# Caenorhabditis elegans ubc-1 Ubiquitin-conjugating enzyme E2 1

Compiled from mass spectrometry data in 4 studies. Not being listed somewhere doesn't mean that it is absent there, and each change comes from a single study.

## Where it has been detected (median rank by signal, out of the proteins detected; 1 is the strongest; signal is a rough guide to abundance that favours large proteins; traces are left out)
whole body — rank 2200 of 5700 (2 studies, 1700 to 2600)

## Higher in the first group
ufd-3 mutant vs wild type [whole Caenorhabditis elegans worms]: 1.9× (n=3)
day 5 vs day 1 of adulthood, wild type [whole adult C. elegans worms]: 2.8× (n=4)